Title: TGGT1_305050, putative calmodulin in Toxoplasma gondii [A0A125YT25]

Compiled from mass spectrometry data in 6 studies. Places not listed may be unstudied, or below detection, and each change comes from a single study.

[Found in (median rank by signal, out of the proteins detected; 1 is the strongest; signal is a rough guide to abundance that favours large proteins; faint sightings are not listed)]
tachyzoites	rank 430 of 4400 (3 studies, 300 to 690)
cultured cells	rank 340 of 2600 (1 study)

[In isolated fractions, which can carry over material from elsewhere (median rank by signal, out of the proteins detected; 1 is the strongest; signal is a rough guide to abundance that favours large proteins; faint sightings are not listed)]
tachyzoites, cytoskeleton	rank 150 of 980 (1 study)

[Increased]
Toxoplasma gondii infection vs uninfected — cultured human cells — quantified only in infected (n=6)